== Proteins in a plasmodesmata-enriched membrane fraction from Physcomitrium patens protonema and gametophores ==

Plasmodesmata are membrane-lined channels through plant cell walls that connect neighbouring cells, and mosses have them as well as flowering plants. Tissue from the moss Physcomitrium patens was used: protonemal filaments grown for a week and leafy gametophores grown for four weeks were mixed. This tissue was homogenised and treated with Triton X-100, and the washed cell wall fragments were digested with cellulase. Membranes released from the walls were then collected by ultracentrifugation.

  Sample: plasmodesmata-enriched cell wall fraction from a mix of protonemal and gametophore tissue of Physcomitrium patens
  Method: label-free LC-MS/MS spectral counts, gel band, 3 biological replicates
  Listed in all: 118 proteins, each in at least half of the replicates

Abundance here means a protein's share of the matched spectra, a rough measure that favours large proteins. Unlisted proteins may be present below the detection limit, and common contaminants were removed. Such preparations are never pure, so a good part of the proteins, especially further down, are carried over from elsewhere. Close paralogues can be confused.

rank	gene name	accession	protein	abundance (%)	detected in
1	LOC112275621	A0A2K1IHT4	Germin-like protein	5.8	3/3
2	LOC112285204	A9SN74	Germin-like protein	4.1	3/3
3	LOC112277666	A0A2K1IBF5	Germin-like protein	3.7	3/3
4	LOC112291799	A0A2K1JIX3	Uncharacterized protein	3.3	3/3
5	LOC112286590	A9TBP0	Ribulose bisphosphate carboxylase/oxygenase activase, chloroplastic	3	3/3
6	LOC112282949	A9S1E8	Uncharacterized protein	2.9	3/3
7	LOC112277786	A9TSH7	Peroxidase	2.4	3/3
8	LOC112280862	A0A2K1KNF6	Peroxidase	2.4	3/3
9	LOC112280888	A0A2K1KPP8	Peroxidase	2.3	3/3
10	gdslll	Q4A3V3	GDSL-like lipase	1.8	3/3
11	LOC112278061	A0A7I4FIW7	Carbonic anhydrase	1.4	3/3
12	LOC112273540	A0A7I4BZP8	Uncharacterized protein	1.4	3/3
13	LOC112277549	A0A7I4D6D0	Glyceraldehyde-3-phosphate dehydrogenase	1.3	3/3
14	LOC112288087	A0A2K1JXR7	Uncharacterized protein	1.3	3/3
15	LOC112290816	A0A2K1JM50	Ribulose bisphosphate carboxylase small subunit, chloroplastic	1.2	3/3
16	atpB	P80658	ATP synthase subunit beta, chloroplastic	1.1	3/3
17	LOC112274425	A9T7R2	GDSL esterase/lipase	1	3/3
18	LOC112283835	A0A2K1KEM1	Dirigent protein	1	2/3
19	LOC112295827	A0A2K1IYM6	Peroxidase	1	3/3
20	petA	Q6YXL3	Cytochrome f	0.98	3/3
21	LOC112292145	A9TNC8	40S ribosomal protein S14	0.98	3/3
22	LOC112293479	A0A7I4B428	Photosystem II 10 kDa polypeptide, chloroplastic	0.87	3/3
23	LOC112272763	A0A2K1IWV2	Ribulose bisphosphate carboxylase small subunit, chloroplastic	0.83	3/3
24	psbE	Q6YXL9	Cytochrome b559 subunit alpha	0.81	3/3
25	LOC112284374	A0A2K1KAQ3	Desiccation-related protein PCC13-62	0.79	2/3
26	LOC112282747	A9SF83	H15 domain-containing protein	0.77	3/3
27	LOC112288626	A9SJW5	Lipocalin/cytosolic fatty-acid binding domain-containing protein	0.76	3/3
28	LOC112287418	A0A2K1JYK0	GDSL esterase/lipase	0.69	2/3
29	LOC112280489	A9TCL7	Ribulose bisphosphate carboxylase small subunit, chloroplastic	0.67	3/3
30	LOC112279726	A0A2K1KXD6	Cell wall hydroxyproline-rich glycoprotein	0.66	3/3
31	LOC112291947	A0A2K1JH32	Uncharacterized protein	0.65	3/3
32	LOC112274819	A9TGI1	GDSL esterase/lipase	0.65	3/3
33	rps15	Q6YXP6	Small ribosomal subunit protein uS15c	0.62	3/3
34	LOC112296073	A0A2K1IZ77	Chlorophyll a-b binding protein, chloroplastic	0.58	3/3
35	PHYPA_029438	A0A2K1IDD7	Ribosomal protein S18	0.57	3/3
36	LOC112286152	A0A2K1K5L9	X8 domain-containing protein	0.56	3/3
37	LOC112294059	A0A2K1J2P5	40S ribosomal protein S25	0.56	3/3
38	LOC112282276	A0A2K1KKR4	Dirigent protein	0.56	3/3
39	PpGRP1	Q8LPB2	Glycine-rich RNA binding protein	0.56	3/3
40	LOC112294774	A9SDP8	Uncharacterized protein	0.53	2/3
41	PpGLP2	Q5KSC4	Germin-like protein	0.52	3/3
42	PHYPA_002810	A0A2K1L1W3	Large ribosomal subunit protein uL5c	0.52	3/3
43	rbcL	P34915	Ribulose bisphosphate carboxylase large chain	0.52	3/3
44	LOC112288714	A0A2K1JSX2	Large ribosomal subunit protein eL22	0.52	3/3
45	LOC112286609	A9SL09	Uncharacterized protein	0.51	3/3
46	LOC112293294	A0A2K1J6M7	Large ribosomal subunit protein uL3c	0.51	3/3
47	psbH	Q6YXN1	Photosystem II reaction center protein H	0.51	3/3
48	LOC112273894	A0A7I4CB87	Leucine-rich repeat-containing N-terminal plant-type domain-containing protein	0.5	2/3
49	LOC112273318	A0A2K1IW34	Plastocyanin-like domain-containing protein	0.48	2/3
50	A0A7I4A875	A0A7I4A875	Uncharacterized protein	0.47	3/3
51	GAPC	P34923	Glyceraldehyde-3-phosphate dehydrogenase, cytosolic	0.46	3/3
52	LOC112286940	A0A7I4BP56	Carbonic anhydrase	0.46	3/3
53	pme1	A9TIA5	Pectinesterase	0.46	3/3
54	LOC112278956	A9TJB0	60S ribosomal protein L7	0.46	3/3
55	LOC112286091	A9RHY5	Small ribosomal subunit protein uS7 domain-containing protein	0.46	3/3
56	LOC112275182	A9SEW4	NAD-dependent epimerase/dehydratase domain-containing protein	0.42	3/3
57	LOC112289741	A9U2X9	6-phosphogluconate dehydrogenase, decarboxylating	0.42	3/3
58	LOC112291749	A0A2K1JG14	Rhodanese domain-containing protein	0.41	3/3
59	LOC112289169	A0A2K1JQF2	Aminomethyltransferase	0.41	3/3
60	LOC112287607	A9RW94	NAD(P)H dehydrogenase (quinone)	0.41	3/3
61	LOC112282976	A9S1D9	Photosystem II 10 kDa polypeptide, chloroplastic	0.41	3/3
62	LOC112292734	A0A2K1JC22	Tyrosinase copper-binding domain-containing protein	0.41	3/3
63	LOC112293700	A0A2K1J6I1	L-ascorbate oxidase	0.37	2/3
64	PHYPA_000220	A0A2K1L6Y2	Large ribosomal subunit protein bL9c	0.36	2/3
65	LOC112288620	A9RVN0	40S ribosomal protein S6	0.36	3/3
66	LOC112276867	A0A2K1IH53	30S ribosomal protein S20, chloroplastic	0.36	3/3
67	LOC112291391	A0A2K1JIQ4	Glutamate decarboxylase	0.36	3/3
68	atpA	Q6YXK3	ATP synthase subunit alpha, chloroplastic	0.36	3/3
69	LOC112275748	A0A2K1IJD0	AAA+ ATPase domain-containing protein	0.36	3/3
70	LOC112289852	A0A2K1JRZ2	RRM domain-containing protein	0.36	3/3
71	LOC112284991	A9RD44	Glucose-methanol-choline oxidoreductase C-terminal domain-containing protein	0.35	2/3
72	LOC112280626	A0A2K1KT03	Uncharacterized protein	0.35	3/3
73	LOC112284269	A0A2K1L8C3	NAD(P)-binding domain-containing protein	0.35	3/3
74	LOC112290949	A0A7I4ANA2	TCHQD class glutathione S-transferase	0.35	3/3
75	LOC112277516	A9T5H0	phosphoglucomutase (alpha-D-glucose-1,6-bisphosphate-dependent)	0.35	2/3
76	LOC112273668	A0A2K1ITG5	Uncharacterized protein	0.32	2/3
77	LOC112279099	A0A7I4FKK1	Uncharacterized protein	0.32	2/3
78	LOC112289218	A9S3T7	Peroxidase	0.32	2/3
79	LOC112281301	A0A2K1KNE0	Small ribosomal subunit protein eS1	0.32	2/3
80	LOC112277702	A0A2K1IBL0	Peroxidase	0.32	2/3
81	LOC112281732	A0A2K1KQ91	Chlorophyll a-b binding protein, chloroplastic	0.32	2/3
82	LOC112292188	A0A2K1JCZ6	Ribulose bisphosphate carboxylase/oxygenase activase, chloroplastic	0.31	2/3
83	LOC112286378	A0A7I4FBW4	Peptidyl-prolyl cis-trans isomerase	0.31	2/3
84	GLB0	Q9M630	Anaerobic nitrite reductase GLB0	0.31	2/3
85	LOC112287745	A9S9F5	Galactose oxidase-like Early set domain-containing protein	0.31	2/3
86	LOC112293418	A9RLI9	Nucleolar protein 56	0.31	2/3
87	LOC112276954	A0A2K1IGC7	Large ribosomal subunit protein uL15/eL18 domain-containing protein	0.31	3/3
88	LOC112278218	A9TSA3	Large ribosomal subunit protein uL15/eL18 domain-containing protein	0.31	3/3
89	LOC112278687	A0A2K1L075	Peptidase S8/S53 domain-containing protein	0.31	3/3
90	LOC112290888	A9T876	Uncharacterized protein	0.31	3/3
91	LOC112292113	A0A2K1JCW8	Uncharacterized protein	0.31	3/3
92	LOC112281197	A0A2K1KM26	Cell wall hydroxyproline-rich glycoprotein	0.31	3/3
93	LOC112283663	A0A2K1KEA8	ATP synthase subunit beta	0.31	3/3
94	LOC112273588	A9TJ15	Uncharacterized protein	0.31	3/3
95	LOC112289332	A0A7I4AHU0	Uncharacterized protein	0.3	2/3
96	PHYPA_019951	A0A2K1JDS1	Uncharacterized protein	0.3	2/3
97	LOC112277451	A0A2K1IDC6	Pectinesterase	0.3	2/3
98	LOC112284129	A0A2K1KE00	Photosystem I reaction center subunit II, chloroplastic	0.26	2/3
99	Act5	A9TZ58	Actin 5	0.26	2/3
100	LOC112284824	A0A2K1KBK5	Uncharacterized protein	0.25	2/3
101	LOC112281398	A0A2K1KM32	F-ATPase gamma subunit	0.25	3/3
102	LOC112288221	A0A2K1JV60	Photosystem I reaction center subunit III	0.25	3/3
103	PHYPADRAFT_173712	A9U532	Predicted protein	0.25	3/3
104	LOC112284687	A0A7I4BQI3	H(+)-exporting diphosphatase	0.25	3/3
105	xth1	Q4A3V4	Xyloglucan endotransglycosylase/hydrolase	0.21	2/3
106	LOC112294628	A9T6J0	Galactose oxidase-like Early set domain-containing protein	0.21	2/3
107	LOC112288622	A0A2K1JUF3	23 kDa subunit of oxygen evolving system of photosystem II	0.21	2/3
108	LOC112280393	A0A2K1KUA7	Jacalin-type lectin domain-containing protein	0.21	2/3
109	LOC112280991	A0A2K1KPB8	Malate dehydrogenase	0.21	2/3
110	LOC112292425	A9SQK0	Uncharacterized protein	0.21	2/3
111	LOC112291551	A0A2K1JI70	Peptidase S8/S53 domain-containing protein	0.21	2/3
112	LOC112293067	A0A2K1J8R8	glucan endo-1,3-beta-D-glucosidase	0.21	2/3
113	LOC112280599	A0A7I4D9Z4	Apoptosis inhibitor 5	0.21	2/3
114	LOC112281585	A0A7I4DJV1	Large ribosomal subunit protein bL31c	0.21	2/3
115	LOC112282599	A0A2K1KKE2	Tubulin beta chain	0.21	2/3
116	rps2	Q6YXJ9	Small ribosomal subunit protein uS2c	0.21	2/3
117	LOC112294478	A0A2K1J3W5	Ribosomal eL28/Mak16 domain-containing protein	0.21	2/3
118	LOC112283222	A0A2K1KDV1	Glyceraldehyde-3-phosphate dehydrogenase	0.21	2/3

Germin-like proteins head the list, followed by class III peroxidases, GDSL esterase/lipases, dirigent proteins and a cell wall hydroxyproline-rich glycoprotein, a profile typical of wall-associated material. Chloroplast proteins such as Rubisco activase, Rubisco small subunits, ATP synthase beta and cytochrome f also appear. This indicates that the enrichment is partial and that not every row is plasmodesmal.